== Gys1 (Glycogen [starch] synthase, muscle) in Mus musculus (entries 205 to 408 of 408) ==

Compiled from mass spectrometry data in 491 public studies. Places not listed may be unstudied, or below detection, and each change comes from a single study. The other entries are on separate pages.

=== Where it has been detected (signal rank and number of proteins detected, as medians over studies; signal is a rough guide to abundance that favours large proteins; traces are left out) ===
* spermatogonia: no. 3500 of 5900 (2 studies, 2800 to 4200)
* hepatocytes: no. 4100 of 7700 (2 studies, 3600 to 4500)
* intestinal epithelial cells: no. 4000 of 7300 (1 study)
* CD8+ T cells: no. 3800 of 6800 (9 studies, middle half 3500 to 4400)
* colon (Mus musculus with Citrobacter rodentium): no. 3200 of 4700 (1 study)
* peritoneal macrophages: no. 3900 of 6800 (1 study)
* primary neurons: no. 4600 of 9200 (1 study)
* neocortex: no. 3400 of 5100 (1 study)
* aorta: no. 3400 of 4800 (1 study)
* kidney glomerulus: no. 4600 of 8800 (1 study)
* pancreatic epithelial cells: no. 3600 of 5400 (1 study)
* Hepa 1-6 cells: no. 4300 of 7800 (1 study)
* Neuro-2a cells: no. 4300 of 7200 (2 studies, 4200 to 4400)
* pancreatic cancer cells: no. 4300 of 7100 (1 study)
* intestine: no. 4600 of 8000 (1 study)
* glomerulus: no. 4500 of 7200 (2 studies, 3600 to 5500)
* pluripotent stem cells: no. 4500 of 7000 (1 study)
* splenic red pulp macrophages: no. 4400 of 6400 (1 study)
* mast cells: no. 4500 of 6600 (1 study)

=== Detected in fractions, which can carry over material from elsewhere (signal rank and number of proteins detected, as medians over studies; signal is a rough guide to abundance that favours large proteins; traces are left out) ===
* gastrocnemius muscle, soluble fraction: no. 85 of 4300 (1 study)
* skeletal muscle, cytosol: no. 57 of 1500 (1 study)
* skeletal muscle, insoluble fraction: no. 93 of 1800 (1 study)
* skeletal muscle, soluble fraction: no. 230 of 3100 (1 study)
* bone marrow neutrophils, neutrophil extracellular traps: no. 430 of 4600 (1 study)
* primary myoblasts, cytoplasm: no. 390 of 3800 (1 study)
* skeletal muscle, myofibrillar fraction: no. 240 of 1100 (1 study)
* heart left ventricle, soluble fraction: no. 520 of 3800 (1 study)
* bone marrow neutrophils, neutrophil extracellular traps (Mus musculus with SFTS virus): no. 580 of 4200 (1 study)
* MC3T3-E1 cells, matrix vesicles: no. 470 of 1600 (1 study)
* heart, membranes: no. 820 of 4900 (1 study)
* neocortex, 80S ribosomes: no. 570 of 2200 (1 study)
* lung, extracellular vesicles: no. 690 of 2600 (1 study)
* brown adipose tissue, mitochondria: no. 920 of 4300 (1 study)
* brain endothelial cells, extracellular vesicles: no. 990 of 4900 (1 study)
* MH-S cells, extracellular vesicles: no. 1000 of 4300 (1 study)
* small intestinal epithelial cells, cytosol: no. 1400 of 4900 (1 study)
* bone marrow, cytoplasm: no. 1800 of 7300 (1 study)

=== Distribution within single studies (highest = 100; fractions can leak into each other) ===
* 4-cell embryo 100, 8-cell embryo 94, germinal vesicle oocytes 82, 1-cell embryo 80, down to blastocyst 10
* right ventricle 100, left ventricle 76, left atrium 61, right atrium 47
* kidney 100, brain 74, liver 47
* 8-cell embryo 100, 4-cell embryo 86, morula 85, late 1-cell embryo 81, down to blastocyst 38
* skeletal muscle 100, muscle-tendon junction 82, tendon 36
* cultured microglia 100, BV-2 cells 50, microglia 15
* kidney 100, brain 73, liver 50
* skeletal muscle 100, bone marrow 22, heart 17, gonadal adipose tissue 17, down to large intestine 4
* dorsal spinal cord 100, paw skin 64, sciatic nerve 55, dorsal root ganglion 41
* fractions of neural stem cells: cytosol 100, whole 42, nucleus 10
* fractions of 4T1 cells: small extracellular vesicles 100, large extracellular vesicles 71, 2800 g pellet 62, blebbisomes 61, down to motile vesicles 21

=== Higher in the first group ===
* Lactobacillus reuteri lysate vs untreated, day 2 of differentiation [3T3-L1 adipocytes differentiated in culture]: 1.7-fold (n=4)
* MYCi361 vs untreated, both activated [primary B cells from mouse lymph nodes]: 2.3-fold (n=3)
* TLR9 ligand added vs none, in wild-type B cells stimulated with anti-IgM and anti-CD40 [splenic CD23+ B cells from mice, purified and stimulated in vitro]: 1.7-fold (n=4)
* TLR9 ligand added vs none, in Rock1 knockout B cells stimulated with anti-IgM and anti-CD40 [splenic CD23+ B cells from mice, purified and stimulated in vitro]: 1.7-fold (n=4)
* mTOR inhibitor (5 days) vs normal E4.5 [single pre-implantation mouse embryos]: 2-fold (n=4)
* LPS (48 h) vs untreated, wild type [bone marrow-derived macrophages from mice]: 5.1-fold (n=3)
* day 3 vs day 0 of reprogramming, CYLD-deficient [mouse embryonic fibroblasts and early iPSC colonies during reprogramming with Yamanaka factors]: 1.7-fold (n=3)
* 2i + LIF medium vs serum + LIF medium [46C mouse embryonic stem cells]: 2.2-fold (n=2)
* 120 h vs 0 h [mouse embryonic stem cell-derived gastruloids]: quantified only in 120 h (n=3)
* day 4 neutrophils vs day 0 progenitors, control cells [neutrophils differentiated from mouse Hoxb8 cells for 4 days vs mouse Hoxb8 cell-derived progenitors, before differentiation]: 3.6-fold (n=3)
* 450 mOsm/l medium vs 350 mOsm/l control, both at 37 °C [quiescent primary lung fibroblasts from mice, grown to confluence in culture]: 1.4-fold (n=2)
* Neisseria OMVs (50 µg/mL, 24 h) vs PBS [mouse macrophages in culture]: 2.3-fold (n=3)
* APP NL-G-F knock-in vs wild type, 6 months old [CD11b-positive microglia isolated from cerebrum of mice]: 1.9-fold (n=3)
* APP NL-G-F knock-in vs wild type, 12 months old [CD11b-positive microglia isolated from cerebrum of mice]: 2.4-fold (n=3)
* lean-mouse adipocyte EVs (ultracentrifugation) vs vehicle [SILAC heavy-labelled mouse MIN6 insulinoma cells]: 1.5-fold (n=4)
* monocytic MDSC vs TAM [purified monocytic myeloid-derived suppressor cells differentiated ex vivo from bone marrow of C57BL/6 mice vs ex vivo differentiated bone marrow-derived myeloid cells of C57BL/6 mice cultured in B16F0-MCSF conditioned medium]: 5.3-fold (n=3)
* anoxia vs normoxia, both in soft collagen matrix [NIH 3T3 mouse fibroblasts embedded in 3D collagen type I matrices]: 2.7-fold (n=3)
* anoxia vs normoxia, both in stiff collagen matrix [NIH 3T3 mouse fibroblasts embedded in 3D collagen type I matrices]: 2.3-fold (n=3)
* postnatal day 5 vs day 2 [oocytes isolated from mouse ovaries]: 6.8-fold (n=6)
* postnatal day 15 vs day 10 [oocytes isolated from mouse ovaries]: 1.8-fold (n=6)
* ERK inhibitor (24 h) vs DMSO [primary myoblasts isolated from mouse gastrocnemius muscle and expanded in culture]: 2.8-fold (n=3)
* IFN-γ and LPS (24 h) vs untreated [mouse RAW264.7 macrophage cell line]: 2.7-fold (n=3, technical repeats)
* IL-4 (48 h) vs untreated [mouse RAW264.7 macrophage cell line]: 2.5-fold (n=3, technical repeats)
* zygotene vs leptotene spermatocytes [sorted male germ cells from mouse testis]: 1.7-fold (n=3)
* cold (5 °C) vs thermoneutral (30 °C), 3 weeks [subcutaneous white adipose tissue of male C57BL/6J mice]: 1.9-fold (n=5)

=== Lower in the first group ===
* trametinib plus nintedanib (3 days) vs untreated [secreted proteins in concentrated culture supernatant of mouse 9091 pancreatic cancer cells]: 2.5-fold (n=3)
* trametinib plus nintedanib (7 days) vs untreated [secreted proteins in concentrated culture supernatant of mouse 9091 pancreatic cancer cells]: 3.9-fold (n=3)
* activated vs naive [primary B cells from mouse lymph nodes]: 1.8-fold (n=3)
* LPS and IL-4 (24 h) vs naive [CD19+ B cells sorted from lymph nodes of adult C57BL/6 mice]: 1.7-fold (n=3)
* anti-IgM (40 h) vs naive [B cells purified from lymph nodes of adult C57BL/6 mice]: 2.3-fold (n=3)
* blastocyst vs full-grown oocyte [blastocysts from C57BL/6J female x PWK/PhJ male mice, cultured in vitro from 8-cell embryos vs full-grown oocytes of C57BL/6J female mice]: 43-fold (n=2)
* GATA-2 -77 enhancer mutant vs wild type [FACS-sorted blood progenitor cells from mice]: 2-fold (n=3)
* insulin (10 nM, 6 h) vs untreated [conditioned serum-free medium of differentiated C2C12 myotubes]: 1.9-fold (n=5)
* sorafenib vs DMSO [C2C12 mouse myotubes]: 1.9-fold (n=3)
* wild-type C. rodentium-attached cells (6 dpi) vs uninfected [EpCAM+ colonic epithelial cells sorted from distal colon of C57BL/6 mice]: 2.3-fold (n=3)
* CRM12 C. rodentium-attached cells (6 dpi) vs uninfected [EpCAM+ colonic epithelial cells sorted from distal colon of C57BL/6 mice]: 2.3-fold (n=3)
* oxaliplatin (50 uM, 48 h) vs vehicle [cultured dorsal root ganglion explants of adult wild-type mice]: 1.6-fold (n=4)
* 72 h of epiblast-like cell induction vs untreated [mouse embryonic stem cells (E14TG2a) differentiated towards epiblast-like cells]: quantified only in 0 min (n=4)
* epiblast-like stem cells (72 h) vs 2iL ground state [mouse E14Tg2a embryonic stem cells]: quantified only in 2iL ground state (n=3)
* 2iL to serum/LIF for 1 day vs 2iL [mouse E14Tg2a embryonic stem cells]: quantified only in 2iL ground state (n=3)
* 2iL to serum/LIF for 3 days vs 2iL [mouse E14Tg2a embryonic stem cells]: quantified only in 2iL ground state (n=3)
* 8 weeks high-fat diet vs 8 weeks regular chow [epididymal visceral white adipose tissue of mice]: 3-fold (n=5)
* heterozygous Chchd10 mutant knock-in vs wild type [heart tissue of mice]: 1.7-fold (n=4)
* Barth syndrome model vs wild type, both given solvent [heart tissue of mice]: 16-fold (n=3)
* AAV wild-type Rbm20 vs PBS, in wild-type mice [hearts of mice]: 1.6-fold (n=4)
* Rbm20-R636Q homozygous (DCM) vs wild type, both given PBS [hearts of mice]: 1.5-fold (n=4)
* LPS (6 h) vs untreated [immortalized mouse macrophages (wild type)]: 2-fold (n=3)
* LPS (24 h) vs untreated [immortalized mouse macrophages (wild type)]: 1.5-fold (n=3)
* LPS (6 h) vs untreated, in MARCKS knockout cells [immortalized mouse macrophages with CRISPR MARCKS knockout]: 1.7-fold (n=3)
* wild-type Citrobacter rodentium infection vs uninfected [intestinal epithelial cells isolated from the colon of mice]: 1.4-fold (n=2)
* unilateral ureteral obstruction vs sham operation [kidney of adult mice]: quantified only in Sham (n=5)
* AML1-ETO-driven vs MLL-AF9-driven leukemia [leukemia stem cell-enriched GFP+Kit+ bone marrow cells from mice transplanted with LSK cells transduced with an oncogene]: 2.6-fold (n=4)
* CCl4 vs olive oil control [liver of male C57BL/6 mice]: 1.4-fold (n=3)
* hepatocyte Tsc1 knockout with RagA GTP vs wild type [livers of adult female mice after 24 h fasting]: 1.4-fold (n=4)
* high-fat diet vs normal chow diet [liver of mice]: 1.5-fold (n=8)
* Tmed6 knockdown vs control [mouse MIN6 pancreatic beta-cells]: 1.9-fold (n=4)
* 4F mini-oocytes (day 21) vs in vivo fully grown oocytes [oocyte-like cells (mini-oocytes) induced in culture from mouse embryonic stem cells vs fully grown oocytes collected from ovaries of mice]: 1.7-fold (n=3)
* Pkp2 conditional knockout vs control [right ventricle of mice]: 1.3-fold (n=5)
* p300/CBP double knockout (day 5) vs wild type [tibialis anterior skeletal muscle of adult mice]: 1.3-fold (n=3)

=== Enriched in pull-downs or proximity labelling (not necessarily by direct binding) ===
* EU-labelled vs no-EU control, 2 h of NANOG degradation [EU-RNA click-chemistry pull-downs from mouse embryonic stem cells]: quantified only in EU 2 h (n=3)
* anti-α1 IP vs anti-Gria2/3 control IP [immunoprecipitates from mouse hippocampus extract]: 4-fold (n=4)
* anti-α1 IP vs anti-Gria2/3 control IP [immunoprecipitates from mouse olfactory bulb extract]: 7.8-fold (n=4)
* R3 peptide pull-down vs A3 control peptide pull-down [pull-downs with biotinylated peptides from sciatic nerve axoplasm of mice]: 8.2-fold (n=3)
* R4 peptide pull-down vs N4 control peptide pull-down [pull-downs with biotinylated peptides from sciatic nerve axoplasm of mice]: quantified only in R4 peptide (n=3)
* KLF5 antibody pull-down vs IgG control [anti-KLF5 and control IgG immunoprecipitations from mouse trophoblast stem cells]: quantified only in TSC KLF5 (n=3)

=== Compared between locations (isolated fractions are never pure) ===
* MoVes vs small EVs [extracellular vesicles from mouse 4T1 breast cancer cells]: 3.6-fold lower (n=3)
* MoVes vs large EVs [extracellular vesicles from mouse 4T1 breast cancer cells]: 3.5-fold lower (n=3)
* cerebellum vs frontal cortex [Mus musculus]: 1.6-fold higher (n=8)
* dorsal spinal cord vs dorsal root ganglia [Mus musculus]: 2.5-fold higher (n=6)
* kidney vs brain [Mus musculus]: 1.3-fold higher (n=2)
* kidney vs liver, ZT7 [Mus musculus nuclear extract]: 2.8-fold higher (n=3)
* kidney vs liver, ZT10 [Mus musculus nuclear extract]: 4.7-fold higher (n=3)
* liver vs brain [Mus musculus]: 1.5-fold lower (n=2)
* nucleus vs whole cell input [mouse neural stem cells]: 4.4-fold lower (n=4)
* nucleus vs cytosol [mouse neural stem cells]: 10-fold lower (n=4)
* right atrium vs right ventricle [heart tissue of mice]: 2.1-fold lower (n=3)
* tendon vs central muscle [soleus muscle of mice, dissected into parts]: 2.8-fold lower (n=4)
* tendon vs muscle-tendon junction [soleus muscle of mice, dissected into parts]: 2.1-fold lower (n=4)

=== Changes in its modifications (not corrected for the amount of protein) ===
* S412 phosphorylation (Q9Z1E4): dexamethasone vs untreated, both insulin-stimulated [mouse 3T3-L1 adipocytes differentiated in culture]: 1.7-fold lower (n=4)
* S412 phosphorylation (Q9Z1E4): TNF vs untreated, both insulin-stimulated [mouse 3T3-L1 adipocytes differentiated in culture]: 1.8-fold lower (n=4)
* S412 phosphorylation (Q9Z1E4): 450 mOsm/l medium vs 350 mOsm/l control, both at 37 °C [quiescent primary lung fibroblasts from mice, grown to confluence in culture]: 1.5-fold higher (n=2)
* S641 phosphorylation (Q9Z1E4): insulin stimulation vs no insulin, both untreated [3T3-L1 adipocytes differentiated in culture from fibroblasts]: 1.8-fold higher (n=4)
* S641 phosphorylation (Q9Z1E4): LY2090314 (100 nM, 20 min) vs DMSO [mouse 3T3-L1 adipocytes differentiated in culture]: 4.9-fold lower (n=4)
* S641 phosphorylation (Q9Z1E4): insulin (100 nM, 10 min) vs no insulin, in MPQ-treated cells [mouse 3T3-L1 adipocytes differentiated in culture]: 2.5-fold lower (n=4)
* S641 phosphorylation (Q9Z1E4): TNF vs untreated, both insulin-stimulated [mouse 3T3-L1 adipocytes differentiated in culture]: 2.4-fold lower (n=4)
* S641 phosphorylation (Q9Z1E4): Ybx1 shRNA knockdown vs non-targeting shRNA [mouse Ba/F3 pro-B cells expressing JAK2 V617F]: 1.9-fold higher (n=4)
* S641 phosphorylation (Q9Z1E4): 32 °C vs 37 °C, both in 350 mOsm/l medium [quiescent primary lung fibroblasts from mice, grown to confluence in culture]: 1.3-fold lower (n=2)
* S645 phosphorylation (Q9Z1E4): insulin stimulation vs no insulin, both untreated [3T3-L1 adipocytes differentiated in culture from fibroblasts]: 2-fold higher (n=4)
* S645 phosphorylation (Q9Z1E4): LY2090314 (100 nM, 20 min) vs DMSO [mouse 3T3-L1 adipocytes differentiated in culture]: 2.8-fold lower (n=4)
* S645 phosphorylation (Q9Z1E4): dexamethasone vs untreated, both insulin-stimulated [mouse 3T3-L1 adipocytes differentiated in culture]: 1.8-fold lower (n=4)
* S645 phosphorylation (Q9Z1E4): TNF vs untreated, both insulin-stimulated [mouse 3T3-L1 adipocytes differentiated in culture]: 1.8-fold lower (n=4)
* S645 phosphorylation (Q9Z1E4): Ybx1 shRNA knockdown vs non-targeting shRNA [mouse Ba/F3 pro-B cells expressing JAK2 V617F]: 2.1-fold higher (n=4)
* S645 phosphorylation (Q9Z1E4): 72 h of epiblast-like cell induction vs untreated [mouse embryonic stem cells (E14TG2a) differentiated towards epiblast-like cells]: 4.5-fold lower (n=4)
* S645 phosphorylation (Q9Z1E4): enalapril and metoprolol vs saline, in sham-operated mice [left ventricle tissue of adult mice]: 4.6-fold higher (n=6)
* S647 phosphorylation (Q9Z1E4): dexamethasone vs untreated, both insulin-stimulated [mouse 3T3-L1 adipocytes differentiated in culture]: 1.6-fold lower (n=4)
* S647 phosphorylation (Q9Z1E4): TNF vs untreated, both insulin-stimulated [mouse 3T3-L1 adipocytes differentiated in culture]: 1.8-fold lower (n=4)
* S647 phosphorylation (Q9Z1E4): 450 mOsm/l medium vs 350 mOsm/l control, both at 37 °C [quiescent primary lung fibroblasts from mice, grown to confluence in culture]: 1.6-fold higher (n=2)
* S649 phosphorylation (Q9Z1E4): LY2090314 (100 nM, 20 min) vs DMSO [mouse 3T3-L1 adipocytes differentiated in culture]: 21-fold lower (n=4)
* S649 phosphorylation (Q9Z1E4): dexamethasone vs untreated, both insulin-stimulated [mouse 3T3-L1 adipocytes differentiated in culture]: 2.2-fold lower (n=4)
* S649 phosphorylation (Q9Z1E4): TNF vs untreated, both insulin-stimulated [mouse 3T3-L1 adipocytes differentiated in culture]: 2-fold lower (n=4)
* S649 phosphorylation (Q9Z1E4): dexamethasone vs untreated, both unstimulated [mouse 3T3-L1 adipocytes differentiated in culture]: 1.8-fold lower (n=4)
* S649 phosphorylation (Q9Z1E4): TNF vs untreated, both unstimulated [mouse 3T3-L1 adipocytes differentiated in culture]: 2.5-fold lower (n=4)
* S649 phosphorylation (Q9Z1E4): 72 h of epiblast-like cell induction vs untreated [mouse embryonic stem cells (E14TG2a) differentiated towards epiblast-like cells]: quantified only in 0 min (n=4)
* S652 phosphorylation (Q9Z1E4): insulin stimulation vs no insulin, both untreated [3T3-L1 adipocytes differentiated in culture from fibroblasts]: 3.2-fold higher (n=4)
* S652 phosphorylation (Q9Z1E4): dexamethasone vs untreated, both insulin-stimulated [mouse 3T3-L1 adipocytes differentiated in culture]: 2.7-fold lower (n=4)
* S652 phosphorylation (Q9Z1E4): TNF vs untreated, both insulin-stimulated [mouse 3T3-L1 adipocytes differentiated in culture]: 2.2-fold lower (n=4)
* S652 phosphorylation (Q9Z1E4): dexamethasone vs untreated, both unstimulated [mouse 3T3-L1 adipocytes differentiated in culture]: 2-fold lower (n=4)
* S652 phosphorylation (Q9Z1E4): TNF vs untreated, both unstimulated [mouse 3T3-L1 adipocytes differentiated in culture]: 2.3-fold lower (n=4)
* S652 phosphorylation (Q9Z1E4): 32 °C vs 37 °C, both in 350 mOsm/l medium [quiescent primary lung fibroblasts from mice, grown to confluence in culture]: 2.8-fold lower (n=2)
* S653 phosphorylation (Q9Z1E4): dexamethasone vs untreated, both insulin-stimulated [mouse 3T3-L1 adipocytes differentiated in culture]: 3.1-fold lower (n=4)
* S653 phosphorylation (Q9Z1E4): TNF vs untreated, both insulin-stimulated [mouse 3T3-L1 adipocytes differentiated in culture]: 2.2-fold lower (n=4)
* S653 phosphorylation (Q9Z1E4): antimycin A vs untreated, both insulin-stimulated [mouse 3T3-L1 adipocytes differentiated in culture]: 1.6-fold lower (n=4)
* S653 phosphorylation (Q9Z1E4): dexamethasone vs untreated, both unstimulated [mouse 3T3-L1 adipocytes differentiated in culture]: 2.1-fold lower (n=4)
* S653 phosphorylation (Q9Z1E4): TNF vs untreated, both unstimulated [mouse 3T3-L1 adipocytes differentiated in culture]: 2.9-fold lower (n=4)
* S653 phosphorylation (Q9Z1E4): 450 mOsm/l medium vs 350 mOsm/l control, both at 37 °C [quiescent primary lung fibroblasts from mice, grown to confluence in culture]: 2.3-fold higher (n=2)
* S657 phosphorylation (Q9Z1E4): dexamethasone vs untreated, both insulin-stimulated [mouse 3T3-L1 adipocytes differentiated in culture]: 2.7-fold lower (n=4)
* S657 phosphorylation (Q9Z1E4): TNF vs untreated, both insulin-stimulated [mouse 3T3-L1 adipocytes differentiated in culture]: 2.2-fold lower (n=4)
* S657 phosphorylation (Q9Z1E4): dexamethasone vs untreated, both unstimulated [mouse 3T3-L1 adipocytes differentiated in culture]: 2.2-fold lower (n=4)
* S657 phosphorylation (Q9Z1E4): TNF vs untreated, both unstimulated [mouse 3T3-L1 adipocytes differentiated in culture]: 2.9-fold lower (n=4)
* S657 phosphorylation (Q9Z1E4): 450 mOsm/l medium vs 350 mOsm/l control, both at 37 °C [quiescent primary lung fibroblasts from mice, grown to confluence in culture]: 2.3-fold higher (n=2)
* S672 phosphorylation (Q9Z1E4): insulin stimulation vs no insulin, both untreated [3T3-L1 adipocytes differentiated in culture from fibroblasts]: 1.9-fold lower (n=4)
* S672 phosphorylation (Q9Z1E4): dexamethasone vs untreated, both insulin-stimulated [mouse 3T3-L1 adipocytes differentiated in culture]: 2.2-fold lower (n=4)
* S672 phosphorylation (Q9Z1E4): TNF vs untreated, both insulin-stimulated [mouse 3T3-L1 adipocytes differentiated in culture]: 2.3-fold lower (n=4)
* S672 phosphorylation (Q9Z1E4): dexamethasone vs untreated, both unstimulated [mouse 3T3-L1 adipocytes differentiated in culture]: 2.3-fold lower (n=4)
* S672 phosphorylation (Q9Z1E4): TNF vs untreated, both unstimulated [mouse 3T3-L1 adipocytes differentiated in culture]: 2.6-fold lower (n=4)
* S672 phosphorylation (Q9Z1E4): antimycin A vs untreated, both unstimulated [mouse 3T3-L1 adipocytes differentiated in culture]: 1.5-fold lower (n=4)
* S672 phosphorylation (Q9Z1E4): ruxolitinib and EPO vs EPO alone, wild-type JAK2 [mouse Ba/F3 pro-B cells expressing JAK2]: 1.7-fold lower (n=4)
* S672 phosphorylation (Q9Z1E4): Ybx1 shRNA knockdown vs non-targeting shRNA [mouse Ba/F3 pro-B cells expressing JAK2 V617F]: 1.8-fold lower (n=4)
* S672 phosphorylation (Q9Z1E4): 32 °C vs 37 °C, both in 350 mOsm/l medium [quiescent primary lung fibroblasts from mice, grown to confluence in culture]: 2-fold lower (n=2)
* S711 phosphorylation (Q9Z1E4): insulin (100 nM, 10 min) vs no insulin, in control cells [mouse 3T3-L1 adipocytes differentiated in culture]: 2.9-fold lower (n=6)
* S711 phosphorylation (Q9Z1E4): insulin (100 nM, 10 min) vs no insulin, in dexamethasone-treated cells [mouse 3T3-L1 adipocytes differentiated in culture]: 2.4-fold lower (n=4)
* S711 phosphorylation (Q9Z1E4): insulin (100 nM, 10 min) vs no insulin, in MPQ-treated cells [mouse 3T3-L1 adipocytes differentiated in culture]: 3.5-fold lower (n=4)
* S711 phosphorylation (Q9Z1E4): TNF vs untreated, both insulin-stimulated [mouse 3T3-L1 adipocytes differentiated in culture]: 1.7-fold lower (n=4)
* S711 phosphorylation (Q9Z1E4): enalapril and metoprolol vs saline, in sham-operated mice [left ventricle tissue of adult mice]: 2.4-fold lower (n=6)
* S711 phosphorylation (Q9Z1E4): compound 258 (2 h) vs vehicle (2 h) [muscle bundles of mice]: 3-fold higher (n=5)
* S711 phosphorylation (Q9Z1E4): compound 258 (30 min) vs vehicle (30 min) [muscle bundles of mice]: 2.8-fold higher (n=5)
* S721 phosphorylation (Q9Z1E4): JAK2 V617F vs wild-type JAK2, both untreated [mouse Ba/F3 pro-B cells expressing JAK2]: 2.4-fold higher (n=4)
* S721 phosphorylation (Q9Z1E4): HBSS starvation (1 h) vs fed DMEM, in ULK1-re-expressing cells [ULK1/ULK2 double knockout mouse embryonic fibroblasts]: 2.1-fold higher (n=5)
* S728 phosphorylation (Q9Z1E4): insulin stimulation vs no insulin, both untreated [3T3-L1 adipocytes differentiated in culture from fibroblasts]: 15-fold higher (n=4)
* S728 phosphorylation (Q9Z1E4): LY2090314 (100 nM, 20 min) vs DMSO [mouse 3T3-L1 adipocytes differentiated in culture]: 2.3-fold higher (n=4)
* S728 phosphorylation (Q9Z1E4): insulin (100 nM, 10 min) vs no insulin, in control cells [mouse 3T3-L1 adipocytes differentiated in culture]: 6.1-fold higher (n=6)
* S728 phosphorylation (Q9Z1E4): insulin (100 nM, 10 min) vs no insulin, in dexamethasone-treated cells [mouse 3T3-L1 adipocytes differentiated in culture]: 2.4-fold higher (n=4)
* S728 phosphorylation (Q9Z1E4): insulin (100 nM, 10 min) vs no insulin, in MPQ-treated cells [mouse 3T3-L1 adipocytes differentiated in culture]: 8.9-fold higher (n=4)
* S728 phosphorylation (Q9Z1E4): dexamethasone vs untreated, both unstimulated [mouse 3T3-L1 adipocytes differentiated in culture]: 2.6-fold higher (n=4)
* S728 phosphorylation (Q9Z1E4): ruxolitinib and EPO vs EPO alone, wild-type JAK2 [mouse Ba/F3 pro-B cells expressing JAK2]: 1.9-fold lower (n=4)
* S728 phosphorylation (Q9Z1E4): enalapril and metoprolol vs saline, in sham-operated mice [left ventricle tissue of adult mice]: 2.1-fold lower (n=6)
* S728 phosphorylation (Q9Z1E4): 450 mOsm/l medium vs 350 mOsm/l control, both at 37 °C [quiescent primary lung fibroblasts from mice, grown to confluence in culture]: 1.8-fold higher (n=2)
* S732 phosphorylation (Q9Z1E4): insulin stimulation vs no insulin, both untreated [3T3-L1 adipocytes differentiated in culture from fibroblasts]: 6.6-fold higher (n=4)
* T722 and/or S728 and/or S732 phosphorylation (Q9Z1E4): Ybx1 shRNA knockdown vs non-targeting shRNA [mouse Ba/F3 pro-B cells expressing JAK2 V617F]: 1.7-fold higher (n=4)
* Y636 phosphorylation (Q9Z1E4): insulin (100 nM, 10 min) vs no insulin, in control cells [mouse 3T3-L1 adipocytes differentiated in culture]: 2.1-fold lower (n=6)
* Y636 phosphorylation (Q9Z1E4): dexamethasone vs untreated, both insulin-stimulated [mouse 3T3-L1 adipocytes differentiated in culture]: 2.7-fold lower (n=4)
* Y636 phosphorylation (Q9Z1E4): TNF vs untreated, both insulin-stimulated [mouse 3T3-L1 adipocytes differentiated in culture]: 2.9-fold lower (n=4)
* Y636 phosphorylation (Q9Z1E4): dexamethasone vs untreated, both unstimulated [mouse 3T3-L1 adipocytes differentiated in culture]: 2.7-fold lower (n=4); this study has 2 more such comparisons
* Y675 phosphorylation (Q9Z1E4): chronic insulin vs untreated, both insulin-stimulated [mouse 3T3-L1 adipocytes differentiated in culture]: 5-fold lower (n=4)
* Y675 phosphorylation (Q9Z1E4): dexamethasone vs untreated, both insulin-stimulated [mouse 3T3-L1 adipocytes differentiated in culture]: 2.2-fold lower (n=4)
* Y675 phosphorylation (Q9Z1E4): TNF vs untreated, both insulin-stimulated [mouse 3T3-L1 adipocytes differentiated in culture]: 4.4-fold lower (n=4)